# Ribosomal protein L37 (23687618), Aedes aegypti

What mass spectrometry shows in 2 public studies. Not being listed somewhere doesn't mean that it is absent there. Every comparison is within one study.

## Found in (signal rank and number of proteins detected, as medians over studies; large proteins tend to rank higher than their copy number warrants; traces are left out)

- midgut: #260 of 2900 (1 study)
- testis (Aedes aegypti with Wolbachia pipientis): #1000 of 2400 (1 study)
- embryo (Aedes aegypti with Wolbachia pipientis): #700 of 1000 (1 study)